Tc00.1047053510861.40 (Vacuolar import/degradation Vid27 C-terminal domain-containing protein), Trypanosoma cruzi

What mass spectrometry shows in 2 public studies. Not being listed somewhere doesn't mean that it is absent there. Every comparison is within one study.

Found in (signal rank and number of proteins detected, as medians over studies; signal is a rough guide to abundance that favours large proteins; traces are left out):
- epimastigotes — rank 2000 of 7500 (1 study)
- trypomastigotes — rank 1500 of 3400 (1 study)
- amastigotes — rank 1800 of 4700 (1 study)
- cultured cells — rank 1200 of 1900 (1 study)